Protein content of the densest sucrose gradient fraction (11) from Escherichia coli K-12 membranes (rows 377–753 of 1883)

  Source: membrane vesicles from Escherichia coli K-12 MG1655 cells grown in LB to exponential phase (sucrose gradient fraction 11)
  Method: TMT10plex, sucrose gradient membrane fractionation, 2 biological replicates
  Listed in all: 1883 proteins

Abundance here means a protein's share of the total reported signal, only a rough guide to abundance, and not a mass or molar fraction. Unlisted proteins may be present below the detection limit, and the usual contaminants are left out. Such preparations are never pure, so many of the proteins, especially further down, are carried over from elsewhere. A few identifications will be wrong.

  rlmL [P75864] [0.063%]
  envC [P37690] [0.063%]
  djlA [P31680] [0.063%]
  pflA [P0A9N4] [0.063%]
  katG [P13029] [0.063%]
  fabI [P0AEK4] [0.063%]
  hscA [P0A6Z1] [0.063%]
  dacB [P24228] [0.063%]
  yfeY [P76537] [0.063%]
  gatD [P0A9S3] [0.063%]
  rpmA [P0A7L8] [0.062%]
  srlE [P56580] [0.062%]
  pldA [P0A921] [0.062%]
  obgE [P42641] [0.062%]
  mdtF [P37637] [0.062%]
  mdh [P61889] [0.061%]
  yfiF [P0AGJ5] [0.061%]
  era [P06616] [0.061%]
  nusA [P0AFF6] [0.061%]
  waaO [P27128] [0.061%]
  galF [P0AAB6] [0.06%]
  rimO [P0AEI4] [0.06%]
  prfC [P0A7I4] [0.06%]
  ybdG [P0AAT4] [0.059%]
  lolC [P0ADC3] [0.059%]
  atpB [P0AB98] [0.059%]
  dnaE [P10443] [0.059%]
  valS [P07118] [0.059%]
  ppc [P00864] [0.059%]
  tonB [P02929] [0.059%]
  ravA [P31473] [0.059%]
  yajO [P77735] [0.058%]
  cdh [P06282] [0.058%]
  leuS [P07813] [0.058%]
  pcnB [P0ABF1] [0.058%]
  hsdM [P08957] [0.058%]
  ybjX [P75829] [0.058%]
  ppnN [P0ADR8] [0.057%]
  cydB [P0ABK2] [0.057%]
  dtpA [P77304] [0.057%]
  tsaD [P05852] [0.057%]
  hslJ [P52644] [0.057%]
  ftsX [P0AC30] [0.057%]
  ligA [P15042] [0.057%]
  fliF [P25798] [0.056%]
  mrp [P0AF08] [0.056%]
  ucpA [P37440] [0.056%]
  xseB [P0A8G9] [0.056%, detected in 1 of 2]
  rpmJ [P0A7Q6] [0.056%]
  glmS [P17169] [0.056%]
  proV [P14175] [0.056%]
  lhgD [P37339] [0.055%]
  pgk [P0A799] [0.055%]
  yheS [P63389] [0.055%]
  rcsC [P0DMC5] [0.055%]
  glnQ [P10346] [0.055%]
  uvrB [P0A8F8] [0.055%]
  tdcE [P42632] [0.055%]
  lrp [P0ACJ0] [0.055%]
  selD [P16456] [0.055%]
  rpoS [P13445] [0.055%, detected in 1 of 2]
  nagC [P0AF20] [0.054%]
  qmcA [P0AA53] [0.054%]
  malF [P02916] [0.054%]
  yiaD [P37665] [0.054%]
  sdhC [P69054] [0.054%]
  aldA [P25553] [0.054%]
  cadA [P0A9H3] [0.054%]
  tyrR [P07604] [0.054%]
  trkA [P0AGI8] [0.054%]
  ttcA [P76055] [0.054%]
  fadJ [P77399] [0.054%]
  waaJ [P27129] [0.054%]
  mscS [P0C0S1] [0.053%]
  dxs [P77488] [0.053%]
  ybjP [P75818] [0.053%]
  rseP [P0AEH1] [0.053%]
  nanT [P41036] [0.053%]
  hsdR [P08956] [0.053%]
  murG [P17443] [0.053%]
  glnD [P27249] [0.053%]
  hemL [P23893] [0.053%]
  argG [P0A6E4] [0.053%]
  proP [P0C0L7] [0.053%]
  mlaF [P63386] [0.052%]
  cydC [P23886] [0.052%]
  mltB [P41052] [0.052%]
  pmbA [P0AFK0] [0.052%]
  wecA [P0AC78] [0.052%]
  mukF [P60293] [0.052%]
  gltB [P09831] [0.052%]
  tapT [Q47319] [0.052%, detected in 1 of 2]
  yeaY [P0AA91] [0.052%]
  gnd [P00350] [0.051%]
  nlpI [P0AFB1] [0.051%]
  lptB [P0A9V1] [0.051%]
  oppB [P0AFH2] [0.051%]
  psd [P0A8K1] [0.051%]
  wbbJ [P37750] [0.051%]
  waaZ [P27241] [0.051%]
  ompW [P0A915] [0.051%]
  ubiB [P0A6A0] [0.05%]
  macB [P75831] [0.05%]
  rhlE [P25888] [0.05%]
  ydfG [P39831] [0.05%]
  hns [P0ACF8] [0.05%]
  waaA [P0AC75] [0.049%]
  dppD [P0AAG0] [0.049%]
  ybcH [P37325] [0.049%]
  asnB [P22106] [0.049%]
  lolD [P75957] [0.049%]
  miaB [P0AEI1] [0.049%]
  fnr [P0A9E5] [0.049%]
  yfcH [P77775] [0.049%]
  fbp [P0A993] [0.048%]
  murC [P17952] [0.048%]
  dsdX [P08555] [0.048%]
  narX [P0AFA2] [0.048%]
  talB [P0A870] [0.048%]
  ydbH [P52645] [0.048%]
  pspA [P0AFM6] [0.048%]
  lolE [P75958] [0.048%]
  hybC [P0ACE0] [0.048%]
  lysU [P0A8N5] [0.047%]
  ygiQ [Q46861] [0.047%]
  phoE [P02932] [0.047%]
  ygiB [P0ADT2] [0.047%]
  upp [P0A8F0] [0.047%]
  hflX [P25519] [0.047%]
  barA [P0AEC5] [0.047%]
  waaY [P27240] [0.047%]
  relA [P0AG20] [0.047%]
  ybeZ [P0A9K3] [0.046%]
  ychF [P0ABU2] [0.046%]
  mnmE [P25522] [0.046%]
  cysB [P0A9F3] [0.046%]
  phoU [P0A9K7] [0.046%]
  guaB [P0ADG7] [0.046%]
  uspE [P0AAC0] [0.046%]
  cadC [P23890] [0.046%]
  glnS [P00962] [0.046%]
  wecF [P56258] [0.045%]
  tolB [P0A855] [0.045%]
  ybaL [P39830] [0.045%]
  dnaX [P06710] [0.045%]
  rep [P09980] [0.045%]
  ccp [P37197] [0.045%]
  rfbA [P37744] [0.044%]
  deoA [P07650] [0.044%]
  exbB [P0ABU7] [0.044%]
  yaeH [P62768] [0.044%]
  aspA [P0AC38] [0.044%]
  yojI [P33941] [0.044%]
  helD [P15038] [0.044%]
  crr [P69783] [0.043%]
  smpB [P0A832] [0.043%]
  csrD [P13518] [0.043%]
  thiI [P77718] [0.043%]
  glpX [P0A9C9] [0.043%]
  waaP [P25741] [0.043%]
  dctA [P0A830] [0.043%]
  waaQ [P25742] [0.043%]
  dedD [P09549] [0.043%]
  nuoL [P33607] [0.043%]
  htrL [P25666] [0.043%]
  tcyN [P37774] [0.043%]
  etk [P38134] [0.043%]
  aspS [P21889] [0.042%]
  uvrA [P0A698] [0.042%]
  tdcC [P0AAD8] [0.042%]
  ftsA [P0ABH0] [0.042%]
  coaBC [P0ABQ0] [0.042%]
  kup [P63183] [0.042%]
  oppA [P23843] [0.042%]
  corA [P0ABI4] [0.042%]
  ubiA [P0AGK1] [0.042%]
  dgcJ [P76237] [0.042%]
  aroG [P0AB91] [0.042%]
  gntT [P39835] [0.042%]
  sapA [Q47622] [0.042%]
  znuC [P0A9X1] [0.041%]
  sapD [P0AAH4] [0.041%]
  trmJ [P0AE01] [0.041%]
  cbpA [P36659] [0.041%]
  phoQ [P23837] [0.041%]
  ybjL [P60869] [0.041%]
  ycfP [P0A8E1] [0.041%]
  bcsB [P37652] [0.04%]
  apbE [P0AB85] [0.04%]
  yejM [P0AD27] [0.04%]
  amiD [P75820] [0.04%]
  ygjR [P42599] [0.04%]
  lpxL [P0ACV0] [0.04%]
  maeB [P76558] [0.04%]
  cyaA [P00936] [0.04%]
  sucC [P0A836] [0.039%]
  preT [P76440] [0.039%]
  fadI [P76503] [0.039%]
  zipA [P77173] [0.039%]
  ybbO [P0AFP4] [0.039%]
  metH [P13009] [0.039%]
  proQ [P45577] [0.039%]
  mscL [P0A742] [0.039%]
  paeA [P0AE45] [0.039%]
  yajI [P46122] [0.039%]
  ribF [P0AG40] [0.039%]
  mqo [P33940] [0.039%]
  poxB [P07003] [0.039%]
  rbbA [P37624] [0.039%]
  mdtK [P37340] [0.039%]
  nmpC [P21420] [0.039%]
  yqeG [P63340] [0.039%]
  udk [P0A8F4] [0.039%]
  trhP [P76403] [0.038%]
  envZ [P0AEJ4] [0.038%]
  otsA [P31677] [0.038%]
  dppF [P37313] [0.038%]
  degQ [P39099] [0.038%]
  gltL [P0AAG3] [0.038%]
  waaG [P25740] [0.038%]
  yhaM [P42626] [0.038%]
  mlc [P50456] [0.038%]
  napA [P33937] [0.038%]
  pdeA [P23842] [0.038%]
  ispA [P22939] [0.038%]
  pykF [P0AD61] [0.038%]
  glrK [P52101] [0.038%]
  yjgR [P39342] [0.037%]
  cstA [P15078] [0.037%]
  kbl [P0AB77] [0.037%]
  lapB [P0AB58] [0.037%]
  nanA [P0A6L4] [0.037%]
  mrdB [P0ABG7] [0.037%]
  efp [P0A6N4] [0.037%]
  dcuA [P0ABN5] [0.036%]
  potB [P0AFK4] [0.036%]
  plsC [P26647] [0.036%]
  fadB [P21177] [0.036%]
  yqhA [P67244] [0.036%]
  pliG [P76002] [0.036%]
  acrD [P24177] [0.036%]
  yheO [P64624] [0.036%]
  gltP [P21345] [0.036%]
  mdtA [P76397] [0.036%]
  kefC [P03819] [0.036%]
  trhO [P24188] [0.036%]
  tolR [P0ABV6] [0.036%]
  frdB [P0AC47] [0.036%]
  pdeI [P75800] [0.036%]
  yegH [P76389] [0.036%]
  lpxM [P24205] [0.036%]
  gsiA [P75796] [0.036%]
  ybiS [P0AAX8] [0.036%]
  ydiY [P76206] [0.036%]
  lnt [P23930] [0.036%]
  nhaB [P0AFA7] [0.036%]
  fabH [P0A6R0] [0.035%]
  cpxA [P0AE82] [0.035%]
  pgsA [P0ABF8] [0.035%]
  uacR [Q46802] [0.035%]
  uspF [P37903] [0.035%]
  ubiK [Q46868] [0.035%]
  ftsQ [P06136] [0.035%]
  putP [P07117] [0.035%]
  lptF [P0AF98] [0.035%]
  degS [P0AEE3] [0.035%]
  yjcE [P32703] [0.035%]
  mdlA [P77265] [0.035%]
  ybaY [P77717] [0.035%]
  frr [P0A805] [0.035%]
  trpB [P0A879] [0.035%]
  kdpD [P21865] [0.035%]
  pykA [P21599] [0.035%]
  hsdS [P05719] [0.034%]
  rpmF [P0A7N4] [0.034%]
  malQ [P15977] [0.034%]
  hldD [P67910] [0.034%]
  mraY [P0A6W3] [0.034%]
  mcrB [P15005] [0.034%]
  pncB [P18133] [0.034%]
  metN [P30750] [0.034%]
  nlpA [P04846] [0.033%]
  surA [P0ABZ6] [0.033%]
  yafT [P77339] [0.033%]
  ccmH [P0ABM9] [0.033%]
  yfeX [P76536] [0.033%]
  kgtP [P0AEX3] [0.033%]
  lptA [P0ADV1] [0.033%]
  rnc [P0A7Y0] [0.033%]
  pgi [P0A6T1] [0.033%]
  rpsS [P0A7U3] [0.033%]
  preA [P25889] [0.033%]
  yfjD [P37908] [0.033%]
  tehB [P25397] [0.033%]
  trpS [P00954] [0.033%]
  dnaG [P0ABS5] [0.033%]
  tyrS [P0AGJ9] [0.033%]
  dcuS [P0AEC8] [0.032%]
  creA [P0AE91] [0.032%]
  pepB [P37095] [0.032%]
  yniB [P76208] [0.032%]
  rnb [P30850] [0.032%]
  rph [P0CG19] [0.032%]
  pheA [P0A9J8] [0.032%]
  ydhJ [P76185] [0.032%]
  map [P0AE18] [0.032%]
  yhjJ [P37648] [0.032%]
  spoT [P0AG24] [0.032%]
  tyrA [P07023] [0.032%]
  tcyP [P77529] [0.032%]
  dgcQ [P76330] [0.032%]
  maeA [P26616] [0.032%]
  evgS [P30855] [0.032%]
  avtA [P09053] [0.031%]
  yjiN [P39385] [0.031%]
  ppx [P0AFL6] [0.031%]
  dsbD [P36655] [0.031%]
  rseB [P0AFX9] [0.031%]
  zntB [P64423] [0.031%]
  secE [P0AG96] [0.031%]
  artP [P0AAF6] [0.031%]
  fkpA [P45523] [0.031%]
  fdoI [P0AEL0] [0.031%]
  uspA [P0AED0] [0.031%]
  ybhF [P0A9U1] [0.031%]
  dauA [P0AFR2] [0.031%]
  uvrY [P0AED5] [0.03%]
  hemA [P0A6X1] [0.03%]
  rfbB [P37759] [0.03%]
  narZ [P19319] [0.03%]
  rpmG [P0A7N9] [0.03%]
  yagU [P0AAA1] [0.03%]
  csiE [P54901] [0.03%]
  ihfA [P0A6X7] [0.03%]
  thrC [P00934] [0.03%]
  nuoA [P0AFC3] [0.03%]
  add [P22333] [0.03%]
  proY [P0AAE2] [0.03%]
  flhA [P76298] [0.029%]
  pdeN [P76446] [0.029%]
  rpoN [P24255] [0.029%]
  selB [P14081] [0.029%]
  murF [P11880] [0.029%]
  uvrD [P03018] [0.029%]
  yfaZ [P76471] [0.029%]
  glnG [P0AFB8] [0.029%]
  aaaT [P46854] [0.029%]
  tdcD [P11868] [0.029%]
  pqiC [P0AB10] [0.029%]
  hisP [P07109] [0.029%]
  exuR [P0ACL2] [0.029%]
  lpxH [P43341] [0.029%]
  ygiF [P30871] [0.029%]
  yeeZ [P0AD12] [0.029%]
  sapB [P0AGH3] [0.029%]
  dsbB [P0A6M2] [0.028%]
  thrP [P27837] [0.028%]
  yejF [P33916] [0.028%]
  yfhG [P0AD44] [0.028%]
  sbcC [P13458] [0.028%]
  radA [P24554] [0.028%]
  hprS [P76339] [0.028%]
  rlmE [P0C0R7] [0.028%]
  tsr [P02942] [0.028%]
  fbaA [P0AB71] [0.028%]
  murJ [P0AF16] [0.028%]
  dedA [P0ABP6] [0.028%]
  yibQ [P37691] [0.028%]
  brnQ [P0AD99] [0.028%]
  rob [P0ACI0] [0.028%]
  malM [P03841] [0.028%]
  slt [P0AGC3] [0.028%]
  wrbA [P0A8G6] [0.028%]
  fliL [P0ABX8] [0.028%]
  nuoH [P0AFD4] [0.028%]
  pepN [P04825] [0.027%]
  baeS [P30847] [0.027%]